Proprotein convertase subtilisin/kexin type 9 (PCSK9) in Homo sapiens

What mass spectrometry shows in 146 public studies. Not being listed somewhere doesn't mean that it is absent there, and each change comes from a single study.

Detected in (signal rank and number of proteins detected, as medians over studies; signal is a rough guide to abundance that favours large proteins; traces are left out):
blood plasma [no. 310 of 670 (9 studies, middle half 290 to 350)]
blood serum [no. 270 of 440 (2 studies, 240 to 300)]
metastatic pancreatic ductal adenocarcinoma tumor [no. 1700 of 7000 (1 study)]
cerebrospinal fluid [no. 760 of 1300 (4 studies, 650 to 850)]
SCaBER cells [no. 1600 of 5400 (1 study)]
outer annulus fibrosus [no. 870 of 1500 (1 study)]
BxPC-3 cells [no. 1400 of 3400 (2 studies)]
urothelial cells (Homo sapiens with BK polyomavirus) [no. 2400 of 7500 (1 study)]
N/TERT-1 keratinocytes [no. 2500 of 6900 (1 study)]
urothelial cells [no. 2700 of 7500 (1 study)]
Huh7 cells (Homo sapiens with SARS coronavirus) [no. 2500 of 6500 (1 study)]
carotid atherosclerotic plaque [no. 2100 of 4400 (1 study)]
KYSE-270 cells [no. 2800 of 8300 (1 study)]
Huh7 cells (Homo sapiens with Severe acute respiratory syndrome coronavirus 2) [no. 2900 of 7600 (1 study)]
aortic valve [no. 2100 of 3800 (1 study)]
Huh7 cells (Homo sapiens with MERS coronavirus) [no. 2800 of 6900 (1 study)]
GP2d cells [no. 2800 of 6200 (1 study)]
embryonic stem cells [no. 3200 of 6900 (1 study)]
KM12L4a cells [no. 2900 of 5600 (1 study)]
Huh7 cells [no. 3500 of 7200 (4 studies, 2300 to 7300)]
jejunal enteroids [no. 3400 of 6700 (1 study)]
LS174T cells [no. 3200 of 6000 (1 study)]
cervical squamous cell carcinoma cells [no. 3400 of 6300 (1 study)]
induced pluripotent stem cells [no. 3600 of 7000 (4 studies, 2300 to 5400)]
pleura [no. 3300 of 5500 (1 study)]
colon cancer cells [no. 3600 of 6100 (1 study)]
blood neutrophils [no. 3300 of 5000 (1 study)]
keratinocytes [no. 3300 of 4900 (1 study)]
enteroids [no. 3800 of 6300 (1 study)]
pluripotent stem cells [no. 3600 of 5600 (1 study)]
colon organoids [no. 4200 of 7500 (1 study)]
Calu-3 cells [no. 4300 of 7400 (1 study)]
K562 cells [no. 4600 of 8200 (2 studies, 4000 to 5200)]
HepG2 cells [no. 4500 of 7800 (8 studies, middle half 3800 to 5100)]
EBC-1 cells [no. 4300 of 7100 (1 study)]
COR-L24 cells [no. 4800 of 8500 (1 study)]
colorectal cancer organoids [no. 4200 of 6400 (1 study)]
LM2 cells [no. 4500 of 7100 (1 study)]
SW1463 cells [no. 5000 of 8600 (1 study)]
choroid plexus organoids [no. 4300 of 6300 (1 study)]
293T cells (Homo sapiens with Severe acute respiratory syndrome coronavirus 2) [no. 4700 of 7600 (1 study)]
293T cells [no. 4700 of 7600 (1 study)]
gastric cancer cell lines [no. 5000 of 7500 (1 study)]
LS1034 cells [no. 5200 of 7900 (1 study)]
SU.86.86 cells [no. 5300 of 7900 (1 study)]
MDA-MB-231 cells [no. 5800 of 9300 (3 studies, 4500 to 5900)]
MDA-MB-468 cells [no. 6300 of 11000 (1 study)]
trophectoderm-like cells [no. 6000 of 8600 (1 study)]

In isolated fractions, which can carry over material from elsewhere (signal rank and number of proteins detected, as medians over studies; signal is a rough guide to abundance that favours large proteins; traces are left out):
colorectal cancer organoids, culture medium [no. 11 of 3700 (1 study)]
A431 cells, culture medium [no. 10 of 1100 (1 study)]
N/TERT keratinocytes, culture medium [no. 11 of 740 (1 study)]
PC-9 cells, culture medium [no. 7 of 110 (1 study)]
LS1034 cells, culture medium [no. 54 of 5700 (1 study)]
LoVo cells, culture medium [no. 33 of 2100 (1 study)]
LoVo cells, extracellular vesicles [no. 35 of 2000 (1 study)]
BxPC-3 cells, culture medium [no. 45 of 2600 (1 study)]
induced pluripotent stem cells, culture medium [no. 37 of 1600 (1 study)]
SUIT-2 cells, culture medium [no. 41 of 1900 (1 study)]
WI-26 fibroblasts, culture medium [no. 42 of 2000 (1 study)]
MDA-MB-468 cells, culture medium [no. 47 of 2400 (1 study)]
DiFi cells, supermeres [no. 38 of 1100 (2 studies, 27 to 48)]
HCT116 cells, culture medium [no. 58 of 2400 (2 studies, 47 to 70)]
KM12L4a cells, culture medium [no. 63 of 2700 (1 study)]
H3255 cells, culture medium [no. 37 of 840 (1 study)]
pancreatic cancer stem cells, culture medium [no. 60 of 1400 (1 study)]
HaCaT cells, culture medium [no. 57 of 1100 (3 studies, 36 to 75)]
MDA-MB-231 cells, culture medium [no. 96 of 2800 (2 studies, 28 to 160)]
SW480 cells, culture medium [no. 110 of 3700 (2 studies, 60 to 160)]
DiFi cells, extracellular nanoparticles [no. 71 of 1300 (1 study)]
iPSC-derived cardiomyocytes, culture medium [no. 79 of 1500 (1 study)]
1411H cells, culture medium [no. 69 of 990 (1 study)]
HPDE H6c7 cells, culture medium [no. 52 of 510 (1 study)]
keratinocytes, culture medium [no. 100 of 1400 (2 studies, 31 to 170)]
HT-29 cells, culture medium [no. 130 of 2200 (1 study)]
HNSCC cell lines, culture medium [no. 160 of 3000 (1 study)]
pancreatic cancer cells, culture medium [no. 110 of 1300 (1 study)]
H2228 cells, culture medium [no. 120 of 1300 (1 study)]
Man-13 embryonic stem cells, culture medium [no. 170 of 2300 (1 study)]
Caco-2 cells, culture medium [no. 170 of 2200 (1 study)]
HCC4006 cells, culture medium [no. 110 of 850 (1 study)]
HBEC34-KT cells, culture medium [no. 170 of 1400 (1 study)]
AsPC-1 cells, culture medium [no. 170 of 1300 (1 study)]
A549 cells, culture medium [no. 190 of 1400 (3 studies, 39 to 470)]
HPDE cells, culture medium [no. 230 of 2000 (1 study)]
pancreatic stellate cells, culture medium [no. 180 of 1100 (1 study)]
HT-29 cells, extracellular vesicles [no. 260 of 2300 (1 study)]
HCC4011 cells, culture medium [no. 160 of 850 (1 study)]
MDA-MB-231 cells, extracellular vesicles [no. 220 of 1600 (2 studies, 180 to 250)]
Huh7 cells, culture medium [no. 210 of 1400 (1 study)]
SW480 cells, extracellular vesicles [no. 270 of 2000 (1 study)]
HCT116 cells, extracellular vesicles [no. 260 of 1800 (1 study)]
pancreatic ductal adenocarcinoma cells, secretome [no. 360 of 3100 (1 study)]
blood serum, depleted of abundant proteins [no. 210 of 960 (2 studies, 180 to 240)]
blood plasma, depleted of abundant proteins [no. 360 of 2200 (5 studies, 300 to 450)]
blood plasma, extracellular vesicles [no. 330 of 1700 (2 studies, 140 to 520)]
pancreatic cancer cell lines, culture medium [no. 460 of 2900 (2 studies, 270 to 640)]
AC16 cells, extracellular vesicles [no. 380 of 2000 (1 study)]
MHCCLM3 cells, extracellular vesicles [no. 340 of 1500 (1 study)]
HepG2 cells, culture medium [no. 310 of 1100 (1 study)]
colorectal cancer cell lines, culture medium [no. 660 of 4100 (1 study)]
COLO 205 cells, culture medium [no. 490 of 2200 (1 study)]
cancer-associated fibroblasts, culture medium [no. 940 of 4100 (1 study)]
ASC52telo cells, extracellular vesicles [no. 910 of 3700 (1 study)]
lung cancer cell lines, culture medium [no. 1000 of 4100 (1 study)]

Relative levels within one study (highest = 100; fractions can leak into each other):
stomach cancer cell lines 100, upper aerodigestive tract cancer cell lines 99, esophagus cancer cell lines 61, endometrium cancer cell lines 31, down to soft tissue cancer cell lines 13
HCC70 cells 100, HCC1187 cells 51, HCC1937 cells 42, BT-549 cells 36, down to MCF7 cells 28
SUM149PT cells 100, HCC1143 cells 44, MDA-MB-157 cells 36, HCC1419 cells 36, down to HCC38 cells 27
KYSE-270 cells 100, COR-L24 cells 29, SU.86.86 cells 19
NCI-H1437 cells culture medium 100, NCI-H1975 cells culture medium 1
fractions of MDA-MB-231 cells: small extracellular vesicles 100, large extracellular vesicles 50, motile vesicles 20, blebbisomes 20

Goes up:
human A549 lung epithelial cells carrying an ISG15-promoter Renilla reporter (AIR cells) | IFN-beta deltaS13 10x vs mock | 1.9-fold (n=3)
serum from human adults | ventilator-associated pneumonia vs healthy controls | 1.7-fold (n=4)
cerebrospinal fluid from human patients | subarachnoid hemorrhage vs control | 1.6-fold (n=4)
human HCT116 cells with auxin-inducible degron-tagged UPF1 | auxin-induced UPF1 depletion (6 h) vs DMSO | 1.6-fold (n=4)
human HCT116 cells with auxin-inducible degron-tagged UPF1 | auxin-induced UPF1 depletion (12 h) vs DMSO | 5.8-fold (n=3)
human HCT116 cells with auxin-inducible degron-tagged UPF1 | auxin-induced UPF1 depletion (15 h) vs DMSO | 5.6-fold (n=5)
human HCT116 cells with auxin-inducible degron-tagged UPF1 | auxin-induced UPF1 depletion (18 h) vs DMSO | 5.5-fold (n=5)
human HCT116 cells with auxin-inducible degron-tagged UPF1 | auxin-induced UPF1 depletion (24 h) vs DMSO | 5.6-fold (n=4)
human HepG2 hepatoma cells | acetaminophen plus interleukin-6 vs interleukin-6 alone | 1.6-fold (n=3)
human HepG2 hepatoma cells | acetaminophen vs DMSO vehicle | 1.5-fold (n=3)
human Huh7 cells | 10 µM DUBTAC A1 (48 h) vs DMSO | 1.8-fold (n=3)
human Huh7 hepatoma cells | 10 mM FAC vs untreated | 1.8-fold (n=4)
proliferative early-passage human IMR90 lung fibroblasts | serum starvation (0.01% FBS, 1 day) vs complete medium | quantified only in Starvation (n=3)
human Ff-I01 iPSCs differentiated into hepatocyte-like cells in 2D culture | day 7 of differentiation vs day 0 iPSCs | 2.4-fold (n=3)
human K562 leukemia cells | CDS2 knockout vs control sgRNA | 1.8-fold (n=4)
lysosomes isolated by Lyso-IP from human K562 CRISPRi cells (total lysosomal extract) | ATP6V1E1 knockdown vs non-targeting control | 3.4-fold (n=3)
human K562 chronic myeloid leukemia cells and their imatinib-resistant derivative ImR | imatinib-resistant ImR vs parental K562, both drug-free | 1.4-fold (n=4)
human LM3 hepatocellular carcinoma cells | MALAT1 knockdown vs negative control | 1.9-fold (n=3)
human LX2 hepatic stellate cells | A-83-01 vs no inhibitor, both with TGFb | 1.5-fold (n=3)
human MDA-MB-231 breast cancer cells | palbociclib (7 days) vs DMSO, in serum-containing medium | 2.5-fold (n=2)
culture supernatant of human N/TERT keratinocytes grown on fibronectin | HPV8-E7 wild type vs empty vector | 1.7-fold (n=6)
human PaTu-8902 pancreatic cancer cells | 500 nM brequinar (24 h) vs DMSO | 1.4-fold (n=3)
human PaTu-8902 pancreatic cancer cells | 5 uM brequinar (24 h) vs DMSO | 1.4-fold (n=3)
human PSN1 pancreatic cancer cells | JNJ-64619178 plus indisulam (96 h) vs DMSO | 1.8-fold (n=8)
human SW1222 colorectal cancer cells | hypoxia vs normoxia, both at pH 6.4 | 1.8-fold (n=3)
tissue-engineered human veins | reconditioning with whole blood vs decellularized | 2.1-fold (n=15)

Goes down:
human A549 lung adenocarcinoma cells | bleomycin (60 ug/mL, 72 h) vs DMSO control | quantified only in DMSO control (n=5)
human AC16 cardiomyocyte cell line cells | shRPL3 with RPL3L expression vs parental RPL3-expressing cells, both with doxycycline for 8 days | 1.5-fold (n=3)
adrenal gland tissue from children | adrenocortical tumour vs normal adrenal tissue | 1.7-fold (n=32)
extracellular vesicles isolated from human amniotic fluid | term vs second trimester gestation | 2.2-fold (n=6)
high-abundance-protein-depleted serum from adult humans | COVID-19 patients vs healthy controls | 3.3-fold (n=7)
human BxPC-3 pancreatic ductal adenocarcinoma cells | RS-35d (20 µM, 24 h) vs DMSO vehicle | 3.3-fold (n=3)
human Calu-3 cells | SARS-CoV-2 infection (24 h) vs mock | 3.3-fold (n=3)
embryoid bodies differentiated from human H9 embryonic stem cells vs human H9 embryonic stem cells | embryoid body differentiation vs undifferentiated stem cells | 2.1-fold (n=3)
embryoid bodies differentiated from human HS980 embryonic stem cells vs human HS980 embryonic stem cells | embryoid body differentiation vs undifferentiated stem cells | 2.2-fold (n=3)
conditioned medium of human EndoC-βH1 cells | PCSK9 siRNA vs control siRNA (72 h) | 2.6-fold (n=12)
human HepG2 hepatoma cells | diclofenac plus interleukin-6 vs interleukin-6 alone | 2-fold (n=3)
human HepG2 hepatoma cells | diclofenac vs DMSO vehicle | 2.2-fold (n=3)
human HepG2 cells | PRMT6 knockout vs none, both in JMJD5 knockout cells | 2.2-fold (n=3)
human Huh7 hepatoma cells | MERS-CoV infection (24 h) vs mock | 1.3-fold (n=3)
secretome (conditioned medium) of human Huh-7 cells | 5 uM alpha-amanitin (24 h) vs DMSO control | 2.7-fold (n=2)
human Huh7.5 hepatoma cells transduced with lentivirus | Zika virus infection vs mock, in empty-vector control cells | quantified only in control mock (n=4)
induced hepatocytes differentiated from human iPSCs in culture vs human induced pluripotent stem cells | induced hepatocytes vs iPSCs, both control | 17-fold (n=5)
H9 human embryonic stem cells differentiating into induced neurons by NGN2 induction | day 1 vs day 0 of neuronal differentiation | 2.9-fold (n=2)
H9 human embryonic stem cells differentiating into induced neurons by NGN2 induction | day 2 vs day 0 of neuronal differentiation | 5.8-fold (n=2)
H9 human embryonic stem cells differentiating into induced neurons by NGN2 induction | day 4 vs day 0 of neuronal differentiation | 9.8-fold (n=2)
H9 human embryonic stem cells differentiating into induced neurons by NGN2 induction | day 6 vs day 0 of neuronal differentiation | 11-fold (n=2); this study has 3 more such comparisons
human KOLF2.1J iPSCs differentiated into neurons in culture | day 3 of neuronal differentiation vs undifferentiated iPSCs | quantified only in day 0 (n=5)
human jejunal enteroids derived from adult stem cells | basal-out suspension culture vs Matrigel culture, both in differentiation medium for 6 days | 10-fold (n=4)
human jejunal enteroids derived from adult stem cells | apical-out suspension culture vs Matrigel culture, both in differentiation medium for 6 days | 9.2-fold (n=4)
human JMSU1 bladder cancer cells | erdafitinib-resistant vs parental | 22-fold (n=3)
lysosomes isolated by Lyso-IP from human K562 CRISPRi cells (total lysosomal extract) | MYLIP knockdown vs non-targeting control | 1.8-fold (n=3)
human MDA-MB-231 breast cancer cells | WEHI-092 (10 µM, 24 h) vs DMSO | 1.9-fold (n=5)
human MDA-MB-231 breast cancer cells | WEHI-092 (24 h) vs DMSO | 1.9-fold (n=5)
human NCI-H1944 lung adenocarcinoma cells | IFN-γ (24 h) vs no IFN-γ, both with PTP4A1 siRNA | 1.3-fold (n=3)
human PaTu-8902 pancreatic cancer cells | 500 nM brequinar (7 days) vs DMSO | 1.5-fold (n=3)
human PaTu-8902 pancreatic cancer cells | 5 uM brequinar (7 days) vs DMSO | 6.1-fold (n=3)
in vitro differentiated human SGBS adipocytes | 10 µM TCBPS vs DMSO (8 days) | 1.9-fold (n=4)

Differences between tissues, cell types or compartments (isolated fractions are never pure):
Homo sapiens culture medium | CAF secretome vs colorectal cancer cell secretome | 1.5-fold lower (n=9)
conditioned medium of human DiFi colorectal cancer cells | exomeres vs extracellular vesicle pellet, 2D culture | 2.1-fold higher (n=3)
conditioned medium of human DiFi colorectal cancer cells | supermeres vs extracellular vesicle pellet, 2D culture | 2.6-fold higher (n=3)
extracellular vesicles from human MDA-MB-231 breast cancer cells | MoVes vs small EVs | 4.2-fold lower (n=3)

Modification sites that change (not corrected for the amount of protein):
S688 phosphorylation (Q8NBP7): washed blood platelets from healthy adult volunteers | CRP-XL (10 µg/ml, 5 min) vs resting | 1.3-fold lower (n=5)